Lipids in the cerebral cortex of young wild-type C57BL/6NJ mice (C8 reversed-phase, positive ion mode) (1 to 179 of 359)

Cerebral cortex from perfused brains of 1-month-old male wild-type mice, the control group of a study of Zmym2 heterozygous mutants, was extracted with isopropanol and analysed by C8 reversed-phase chromatography with positive-mode mass spectrometry. This method detects mainly phospholipids, sphingolipids, glycerolipids and sterol esters.

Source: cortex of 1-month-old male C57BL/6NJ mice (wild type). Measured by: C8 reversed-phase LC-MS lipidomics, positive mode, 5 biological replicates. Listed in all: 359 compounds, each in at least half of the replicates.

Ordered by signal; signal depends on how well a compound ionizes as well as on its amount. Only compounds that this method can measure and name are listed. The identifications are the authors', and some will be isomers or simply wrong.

PC 34:1; PC 32:1; PC 32:0; PC 34:2; PC 36:1; PC 40:7; PC 38:4; PC 34:0; PC 36:4; PC 38:6; PI 34:1; SM 36:1;O2; PC 40:6; PE O-40:8; PE 40:6; PE 38:4; SM 42:2;O2; PE P-40:6 or PE O-40:7; PE 38:6; PS 40:6; MG 16:0; MG 18:0; PE P-38:6; PC 30:0; PC O-34:1; PC 36:3; HexCer 42:2;O2; PC 38:1.
PC 38:2; PC P-34:0 or PC O-34:1; SM 36:2;O2; PC 40:4; HexCer 44:4;O2; PE P-40:4; PE 38:3; SM 38:1;O2; PC 40:5; PC 35:1; PE P-40:7; PE 36:4; PC O-32:0; PE P-38:4; PE P-36:1 or PE O-36:2; PC 31:0; PE P-34:1; PE P-36:4 or PE O-36:5; Cholesterol; PC 33:0; PC 36:0; Cer 36:1;O2; PE 36:1; PE P-38:5; PC 33:1; PE 36:2; PC O-34:0; DG 38:4.
PE P-36:2 or PE O-36:3; HexCer 42:1;O2; PE 38:5; PC P-38:6; LPC 16:0; PC 42:5; PC 40:1; PC P-40:5 or PC O-40:6; PC P-38:3; PE 34:1; PC 42:1; PI 34:0; SM 34:1;O2; PI 38:7; PC P-32:0; PC P-40:6 or PC O-40:7; PE P-38:1; PC 40:2; PI 32:1; SM 40:1;O2; LPC 18:0; HexCer 42:3;O2; PE P-38:2; HexCer 40:1;O2; HexCer 40:2;O2; SM 36:0;O2; PC O-36:1; LPC 18:1.
MG 14:0; PC 42:2; PC P-34:1 or PC O-34:2; HexCer 36:1;O2; SM 42:1;O2; PC 42:4; PE 40:5; Cer 42:2;O2; LPC 17:0; PC O-38:2; PC 34:3; PC 37:4; PE P-38:3; HexCer 44:3;O2; PI 38:4; SM 41:2;O2; TG 50:1; PC 37:1; MG 20:0; DG 36:1; TG 48:0; PC P-36:1; PE 38:2; PE O-36:4; PE P-42:4 or PE O-42:5; TG 50:0; Cer 38:1;O2; PE P-40:2.
DG 34:0; PI 36:4; PC O-38:6; PE 34:2; TG 54:6; PE P-42:5 or PE O-42:6; TG 52:1; TG 56:4; TG 52:2; PE P-36:5; PI 40:8; DG 36:0; PC 35:2; PC 39:6; DG 34:1; TG 56:7; PE P-40:1; MG 17:0; Coenzyme Q9; PC 35:0; SM 40:2;O2; HexCer 36:2;O2; PC 32:2; PC 42:6; Coenzyme Q10; 7-Dehydrodesmosterol; PC O-36:2; LPE 22:6.
TG 54:3; TG 56:6; LPE 18:0; HexCer 41:2;O2; TG 54:4; TG 48:1; PC O-32:1; SM 44:2;O2; PE P-42:6 or PE O-42:7; TG 50:2; TG 46:0; alpha-Tocopherol; MG 18:1; LPC 20:4; PC O-36:0; PC 44:4; Cer 34:1;O2; SM 41:1;O2; PC 40:0; LPC 22:6; TG 54:7; Cer 42:3;O2; TG 56:1; TG 52:0; PC 37:2; TG 47:0; SM 38:2;O2; TG 52:3.
PC 30:1; TG 46:1; PC O-38:4; HexCer 43:2;O2; TG 47:1; PC O-30:0; PC 34:4; TG 48:2; PC O-38:5; PC O-38:1; PC P-36:2.

Phosphatidylcholines with 32 to 34 carbons dominate, as expected for membrane-rich brain tissue, with polyunsaturated species carrying docosahexaenoic or arachidonic chains and plasmalogen ethanolamine lipids also prominent. Hexosylceramides and long-chain sphingomyelins, typical of myelin, are readily detected. Free cholesterol ionizes poorly in this mode, so its rank understates its abundance.